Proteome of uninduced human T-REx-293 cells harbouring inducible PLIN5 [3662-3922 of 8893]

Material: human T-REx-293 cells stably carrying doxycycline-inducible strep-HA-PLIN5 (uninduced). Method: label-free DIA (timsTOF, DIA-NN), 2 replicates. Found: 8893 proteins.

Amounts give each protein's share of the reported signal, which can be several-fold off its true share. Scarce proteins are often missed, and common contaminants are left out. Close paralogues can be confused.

Deoxycytidylate deaminase (DCTD): 43 ppm; RNA-binding protein 45 (RBM45): 43 ppm; Supervillin (SVIL): 43 ppm; B-cell lymphoma/leukemia 10 (BCL10): 43 ppm; tRNA (guanine-N(7)-)-methyltransferase non-catalytic subunit WDR4 (WDR4): 43 ppm; Cyclin-D1-binding protein 1 (CCNDBP1): 43 ppm; Alanine aminotransferase 2 (GPT2): 43 ppm; Ras-related protein Rap-2b (RAP2B): 43 ppm; Torsin-1A-interacting protein 2 (TOR1AIP2): 43 ppm; ADP-dependent glucokinase (ADPGK): 43 ppm; Protein Spindly (SPDL1): 43 ppm; Protein lin-7 homolog A (LIN7A): 43 ppm; Rho guanine nucleotide exchange factor 7 (ARHGEF7): 43 ppm; Glutathione S-transferase LANCL1 (LANCL1): 43 ppm; Four and a half LIM domains protein 3 (FHL3): 43 ppm; Focal adhesion kinase 1 (PTK2): 43 ppm; Ephrin type-B receptor 4 (EPHB4): 43 ppm; Polyisoprenoid diphosphate/phosphate phosphohydrolase PLPP6 (PLPP6): 43 ppm; Sorting nexin-18 (SNX18): 43 ppm; Histone PARylation factor 1 (HPF1): 43 ppm.
tRNA (guanine(10)-N(2))-methyltransferase TRMT11 (TRMT11): 43 ppm; Heparanase (HPSE): 43 ppm; Branched-chain alpha-ketoacid dehydrogenase kinase (BCKDK): 43 ppm; Vacuolar protein sorting-associated protein 33B (VPS33B): 43 ppm; Lysosome membrane protein 2 (SCARB2): 43 ppm; Pre-mRNA-splicing factor CWC25 homolog (CWC25): 43 ppm; ERI1 exoribonuclease 3 (ERI3): 43 ppm; Cellular retinoic acid-binding protein 2 (CRABP2): 43 ppm; UDP-glucose:glycoprotein glucosyltransferase 2 (UGGT2): 43 ppm; PAX-interacting protein 1 (PAXIP1): 43 ppm; Heat shock-related 70 kDa protein 2 (HSPA2): 43 ppm; Ribosomal protein S6 kinase alpha-5 (RPS6KA5): 43 ppm; Zinc finger protein 888 (ZNF888): 43 ppm; Gem-associated protein 8 (GEMIN8): 43 ppm; F-box only protein 28 (FBXO28): 43 ppm; Monocarboxylate transporter 10 (SLC16A10): 43 ppm; Activating signal cointegrator 1 complex subunit 1 (ASCC1): 43 ppm; Acidic fibroblast growth factor intracellular-binding protein (FIBP): 43 ppm; Trinucleotide repeat-containing gene 6A protein (TNRC6A): 43 ppm; Soluble lamin-associated protein of 75 kDa (FAM169A): 43 ppm.
Centrosomal protein of 192 kDa (CEP192): 43 ppm; Engulfment and cell motility protein 2 (ELMO2): 43 ppm; Geranylgeranyl transferase type-2 subunit beta (RABGGTB): 43 ppm; Threonine synthase-like 1 (THNSL1): 43 ppm; N-alpha-acetyltransferase 20 (NAA20): 43 ppm; Ubiquinone biosynthesis monooxygenase COQ6, mitochondrial (COQ6): 43 ppm; Ferroptosis suppressor protein 1 (AIFM2): 43 ppm; Tyrosine-protein phosphatase non-receptor type 9 (PTPN9): 43 ppm; GDP-L-fucose synthase (GFUS): 43 ppm; Ectopic P granules protein 5 homolog (EPG5): 42 ppm; WD repeat-containing protein WRAP73 (WRAP73): 42 ppm; DNA repair protein RAD51 homolog 3 (RAD51C): 42 ppm; E3 ubiquitin-protein ligase RING1 (RING1): 42 ppm; Histone-lysine N-methyltransferase EZH2 (EZH2): 42 ppm; NEDD8 ultimate buster 1 (NUB1): 42 ppm; STAM-binding protein (STAMBP): 42 ppm; Methionine synthase (MTR): 42 ppm; von Willebrand factor A domain-containing protein 8 (VWA8): 42 ppm; Valine--tRNA ligase, mitochondrial (VARS2): 42 ppm; Centromere protein U (CENPU): 42 ppm.
High mobility group nucleosome-binding domain-containing protein 4 (HMGN4): 42 ppm; Vacuolar protein sorting-associated protein 4B (VPS4B): 42 ppm; Exocyst complex component 7 (EXOC7): 42 ppm; Cingulin (CGN): 42 ppm; Putative E3 ubiquitin-protein ligase UBR7 (UBR7): 42 ppm; Vacuolar protein sorting-associated protein 51 homolog (VPS51): 42 ppm; 5-formyltetrahydrofolate cyclo-ligase (MTHFS): 42 ppm; Retinal rod rhodopsin-sensitive cGMP 3',5'-cyclic phosphodiesterase subunit delta (PDE6D): 42 ppm; Kinetochore protein Nuf2 (NUF2): 42 ppm; ARF GTPase-activating protein GIT1 (GIT1): 42 ppm; RNA-binding protein 7 (RBM7): 42 ppm; Zinc finger MYM-type protein 4 (ZMYM4): 42 ppm; Syntaxin-binding protein 1 (STXBP1): 42 ppm; CLIP-associating protein 2 (CLASP2): 42 ppm; S phase cyclin A-associated protein in the endoplasmic reticulum (SCAPER): 42 ppm; Lysine-specific demethylase 4B (KDM4B): 42 ppm; Phosphatidylinositol-3,5-bisphosphate 3-phosphatase MTMR6 (MTMR6): 42 ppm; SEC14 domain and spectrin repeat-containing protein 1 (SESTD1): 42 ppm; Oxaloacetate tautomerase FAHD2A, mitochondrial (FAHD2A): 42 ppm; CD276 antigen (CD276): 42 ppm.
NFU1 iron-sulfur cluster scaffold homolog, mitochondrial (NFU1): 42 ppm; Splicing factor YJU2 (YJU2): 42 ppm; GPI-anchor transamidase component PIGU (PIGU): 42 ppm; Phosphatidylinositol 5-phosphate 4-kinase type-2 beta (PIP4K2B): 42 ppm; Dimethyladenosine transferase 1, mitochondrial (TFB1M): 42 ppm; Bromodomain adjacent to zinc finger domain protein 2A (BAZ2A): 42 ppm; Golgi SNAP receptor complex member 2 (GOSR2): 42 ppm; Transmembrane protein 126A (TMEM126A): 42 ppm; Protein kinase C delta type (PRKCD): 42 ppm; MAP/microtubule affinity-regulating kinase 3 (MARK3): 42 ppm; Myotubularin-related protein 9 (MTMR9): 42 ppm; Sorting nexin-8 (SNX8): 42 ppm; TBC1 domain family member 23 (TBC1D23): 42 ppm; 3-ketodihydrosphingosine reductase (KDSR): 42 ppm; High mobility group protein 20A (HMG20A): 42 ppm; Cytochrome c oxidase subunit 5B, mitochondrial (COX5B): 42 ppm; Signal peptidase complex catalytic subunit SEC11C (SEC11C): 42 ppm; Pyruvate carboxylase, mitochondrial (PC): 42 ppm; Acyl-CoA dehydrogenase family member 11 (ACAD11): 42 ppm; Kinetochore-associated protein 1 (KNTC1): 42 ppm.
Cysteine-rich and transmembrane domain-containing protein 1 (CYSTM1): 42 ppm; Golgin subfamily A member 7 (GOLGA7): 42 ppm; Sestrin-2 (SESN2): 42 ppm; Rhomboid domain-containing protein 2 (RHBDD2): 42 ppm; M-phase inducer phosphatase 3 (CDC25C): 42 ppm; Mitochondrial carnitine/acylcarnitine carrier protein (SLC25A20): 42 ppm; Syntaxin-5 (STX5): 42 ppm; Zinc finger CCHC domain-containing protein 9 (ZCCHC9): 42 ppm; Serine/threonine-protein kinase TBK1 (TBK1): 42 ppm; TELO2-interacting protein 1 homolog (TTI1): 42 ppm; Bromodomain-containing protein 8 (BRD8): 42 ppm; Vacuolar protein sorting-associated protein 28 homolog (VPS28): 42 ppm; Mitochondrial import inner membrane translocase subunit Tim22 (TIMM22): 42 ppm; (3R)-3-hydroxyacyl-CoA dehydrogenase (HSD17B8): 42 ppm; Phosphomevalonate kinase (PMVK): 42 ppm; Exocyst complex component 5 (EXOC5): 41 ppm; 1-acyl-sn-glycerol-3-phosphate acyltransferase delta (AGPAT4): 41 ppm; Beta-glucuronidase (GUSB): 41 ppm; Protein misato homolog 1 (MSTO1): 41 ppm; Glucose-6-phosphate exchanger SLC37A4 (SLC37A4): 41 ppm.
N-lysine methyltransferase KMT5A (KMT5A): 41 ppm; Centrosomal protein 43 (CEP43): 41 ppm; Leukocyte surface antigen CD47 (CD47): 41 ppm; Ataxin-3 (ATXN3): 41 ppm; Transcription factor Sp1 (SP1): 41 ppm; Ubiquitin carboxyl-terminal hydrolase 48 (USP48): 41 ppm; Mitochondrial tRNA methylthiotransferase CDK5RAP1 (CDK5RAP1): 41 ppm; DmX-like protein 1 (DMXL1): 41 ppm; Centrosomal protein of 57 kDa (CEP57): 41 ppm; PIN2/TERF1-interacting telomerase inhibitor 1 (PINX1): 41 ppm; Secretory carrier-associated membrane protein 4 (SCAMP4): 41 ppm; Armadillo repeat-containing protein 6 (ARMC6): 41 ppm; SAGA-associated factor 29 (SGF29): 41 ppm; Protein PRRC2B (PRRC2B): 41 ppm; ERO1-like protein beta (ERO1B): 41 ppm; Telomerase Cajal body protein 1 (WRAP53): 41 ppm; Nesprin-1 (SYNE1): 41 ppm; Glycosyltransferase 8 domain-containing protein 1 (GLT8D1): 41 ppm; Mitochondrial import inner membrane translocase subunit Tim29 (TIMM29): 41 ppm; Glutathione-specific gamma-glutamylcyclotransferase 2 (CHAC2): 41 ppm.
Isoaspartyl peptidase/L-asparaginase (ASRGL1): 41 ppm; Deoxyhypusine synthase (DHPS): 41 ppm; Inhibitor of nuclear factor kappa-B kinase subunit alpha (CHUK): 41 ppm; Small kinetochore-associated protein (KNSTRN): 41 ppm; Histone acetyltransferase KAT8 (KAT8): 41 ppm; Zinc finger protein 346 (ZNF346): 41 ppm; Kinetochore protein NDC80 homolog (NDC80): 41 ppm; Cilia- and flagella-associated protein 298 (CFAP298): 41 ppm; DNA repair protein complementing XP-A cells (XPA): 41 ppm; Prolyl endopeptidase-like (PREPL): 41 ppm; Dedicator of cytokinesis protein 7 (DOCK7): 41 ppm; Zinc finger MYM-type protein 3 (ZMYM3): 41 ppm; Anaphase-promoting complex subunit CDC26 (CDC26): 41 ppm; Kelch-like protein 15 (KLHL15): 41 ppm; Ribose-5-phosphate isomerase (RPIA): 41 ppm; Tight junction-associated protein 1 (TJAP1): 41 ppm; Acyl-protein thioesterase 2 (LYPLA2): 41 ppm; Serine/threonine-protein kinase PAK 1 (PAK1): 41 ppm; E3 ubiquitin-protein ligase HERC2 (HERC2): 41 ppm; Ubiquitin-conjugating enzyme E2 Q1 (UBE2Q1): 41 ppm.
Glycolipid transfer protein (GLTP): 41 ppm; Protein UXT (UXT): 41 ppm; Lysosomal acid lipase/cholesteryl ester hydrolase (LIPA): 41 ppm; Disco-interacting protein 2 homolog B (DIP2B): 41 ppm; Microtubule nucleation factor SSNA1 (SSNA1): 41 ppm; Caspase-7 (CASP7): 41 ppm; Lysosomal acid phosphatase (ACP2): 41 ppm; Inositol 1,4,5-trisphosphate-gated calcium channel ITPR3 (ITPR3): 41 ppm; Integrator complex assembly factor BRAT1 (BRAT1): 41 ppm; GPALPP motifs-containing protein 1 (GPALPP1): 41 ppm; Thioredoxin-related transmembrane protein 4 (TMX4): 41 ppm; Proto-oncogene tyrosine-protein kinase Src (SRC): 41 ppm; ADP-ribose glycohydrolase MACROD1 (MACROD1): 41 ppm; P2Y purinoceptor 13 (P2RY13): 41 ppm; ADP-ribosylation factor-binding protein GGA1 (GGA1): 41 ppm; Protein YIF1B (YIF1B): 41 ppm; Activating transcription factor 7-interacting protein 1 (ATF7IP): 41 ppm; Rab GTPase-activating protein 1 (RABGAP1): 41 ppm; Beta-1,3-galactosyltransferase 6 (B3GALT6): 41 ppm; UPF0461 protein C5orf24 (C5orf24): 40 ppm.
Unconventional myosin-X (MYO10): 40 ppm; Protein phosphatase 1A (PPM1A): 40 ppm; NADH dehydrogenase [ubiquinone] 1 alpha subcomplex subunit 7 (NDUFA7): 40 ppm; Gigaxonin (GAN): 40 ppm; Mitochondrial tRNA-specific 2-thiouridylase 1 (TRMU): 40 ppm; Protein LZIC (LZIC): 40 ppm; Terminal uridylyltransferase 4 (TUT4): 40 ppm; Phosphatidylinositol 5-phosphate 4-kinase type-2 alpha (PIP4K2A): 40 ppm; Protein CMSS1 (CMSS1): 40 ppm; Stromal membrane-associated protein 2 (SMAP2): 40 ppm; AP-3 complex subunit sigma-2 (AP3S2): 40 ppm; Stromal cell-derived factor 2-like protein 1 (SDF2L1): 40 ppm; Kinesin-like protein KIF20A (KIF20A): 40 ppm; Zinc finger protein ubi-d4 (DPF2): 40 ppm; CTD nuclear envelope phosphatase 1 (CTDNEP1): 40 ppm; E3 SUMO-protein ligase NSE2 (NSMCE2): 40 ppm; Tetraspanin-4 (TSPAN4): 40 ppm; Chromobox protein homolog 8 (CBX8): 40 ppm; E3 ubiquitin-protein ligase XIAP (XIAP): 40 ppm; Histone-lysine N-methyltransferase SETD1A (SETD1A): 40 ppm.
Geranylgeranyl transferase type-2 subunit alpha (RABGGTA): 40 ppm; Non-structural maintenance of chromosomes element 4 homolog A (NSMCE4A): 40 ppm; Charged multivesicular body protein 5 (CHMP5): 40 ppm; DNA-directed RNA polymerase I subunit RPA43 (POLR1F): 40 ppm; Cytochrome c oxidase subunit 7C, mitochondrial (COX7C): 40 ppm; Armadillo repeat-containing protein 8 (ARMC8): 40 ppm; Nonsense-mediated mRNA decay factor SMG8 (SMG8): 40 ppm; Basement membrane-specific heparan sulfate proteoglycan core protein (HSPG2): 40 ppm; Rhotekin (RTKN): 40 ppm; Transmembrane prolyl 4-hydroxylase (P4HTM): 40 ppm; Lysophosphatidylserine lipase ABHD12 (ABHD12): 40 ppm; Major prion protein (PRNP): 40 ppm; Regulatory-associated protein of mTOR (RPTOR): 40 ppm; DNA repair protein complementing XP-C cells (XPC): 40 ppm; C-Jun-amino-terminal kinase-interacting protein 3 (MAPK8IP3): 40 ppm; Ubiquitin carboxyl-terminal hydrolase 8 (USP8): 40 ppm; Chromodomain-helicase-DNA-binding protein 8 (CHD8): 40 ppm; Methylmalonate-semialdehyde/malonate-semialdehyde dehydrogenase [acylating], mitochondrial (ALDH6A1): 40 ppm; COUP transcription factor 1 (NR2F1/NR2F2): 40 ppm; VPS35 endosomal protein-sorting factor-like (VPS35L): 40 ppm.
Cleavage and polyadenylation specificity factor subunit 4 (CPSF4): 40 ppm; Mitogen-activated protein kinase 14 (MAPK14): 40 ppm; N-alpha-acetyltransferase 35, NatC auxiliary subunit (NAA35): 40 ppm; Excitatory amino acid transporter 1 (SLC1A3): 40 ppm; SUZ RNA-binding domain-containing (SZRD1): 40 ppm; Zinc finger protein 280C (ZNF280C): 40 ppm; Protein FAM114A2 (FAM114A2): 40 ppm; Glucose-induced degradation protein 8 homolog (GID8): 40 ppm; Vacuole membrane protein 1 (VMP1): 40 ppm; Arfaptin-2 (ARFIP2): 40 ppm; Rho GTPase-activating protein 26 (ARHGAP26): 40 ppm; AT-rich interactive domain-containing protein 1A (ARID1A): 40 ppm; TBC1 domain family member 4 (TBC1D4): 40 ppm; Uveal autoantigen with coiled-coil domains and ankyrin repeats (UACA): 40 ppm; Phosphoenolpyruvate carboxykinase [GTP], mitochondrial (PCK2): 40 ppm; Trans-Golgi network integral membrane protein 2 (TGOLN2): 40 ppm; Activating molecule in BECN1-regulated autophagy protein 1 (AMBRA1): 40 ppm; Protocadherin-7 (PCDH7): 40 ppm; Sarcolemmal membrane-associated protein (SLMAP): 40 ppm; Dynamin-1 (DNM1): 40 ppm.
Zinc finger CCCH domain-containing protein 4 (ZC3H4): 40 ppm; Centrosomal protein of 55 kDa (CEP55): 40 ppm; Forkhead box protein K1 (FOXK1): 40 ppm; Ectonucleotide pyrophosphatase/phosphodiesterase family member 1 (ENPP1): 40 ppm; Actin-binding LIM protein 1 (ABLIM1): 40 ppm; Integrin alpha-2 (ITGA2): 39 ppm; Nonsense-mediated mRNA decay factor SMG9 (SMG9): 39 ppm; Malonate--CoA ligase ACSF3, mitochondrial (ACSF3): 39 ppm; Putative RNA polymerase II subunit B1 CTD phosphatase RPAP2 (RPAP2): 39 ppm; Charged multivesicular body protein 7 (CHMP7): 39 ppm; Acetyl-coenzyme A transporter 1 (SLC33A1): 39 ppm; 5'-3' exoribonuclease 1 (XRN1): 39 ppm; Etoposide-induced protein 2.4 homolog (EI24): 39 ppm; Zinc finger protein 592 (ZNF592): 39 ppm; Tryptophan--tRNA ligase, mitochondrial (WARS2): 39 ppm; POU domain, class 2, transcription factor 1 (POU2F1): 39 ppm; Endonuclease domain-containing 1 protein (ENDOD1): 39 ppm; Protein HTATIP2 (HTATIP2): 39 ppm; General transcription and DNA repair factor IIH helicase subunit XPD (ERCC2): 39 ppm; Ganglioside-induced differentiation-associated protein 2 (GDAP2): 39 ppm.
Nucleolar protein 9 (NOP9): 39 ppm.